Prefoldin subunit 1 (PFDN1) in Equus caballus

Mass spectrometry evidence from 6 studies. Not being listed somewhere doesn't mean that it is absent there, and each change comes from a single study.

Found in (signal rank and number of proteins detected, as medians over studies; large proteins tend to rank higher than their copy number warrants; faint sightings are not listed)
- superficial digital flexor tendon; rank 720 of 4600 (1 study)
- deep digital flexor tendon; rank 830 of 3900 (1 study)
- common digital extensor tendon; rank 1100 of 3800 (1 study)
- left ventricle; rank 890 of 2700 (1 study)
- left atrium; rank 940 of 2800 (2 studies, 840 to 1000)
- right atrium; rank 1000 of 3000 (1 study)
- articular cartilage; rank 1100 of 3000 (1 study)
- endometrium; rank 1300 of 2000 (1 study)
- myofibroblasts; rank 2100 of 3200 (1 study)

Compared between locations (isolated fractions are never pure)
- Equus caballus; superficial digital flexor tendon vs common digital extensor tendon: 1.7-fold higher (n=19)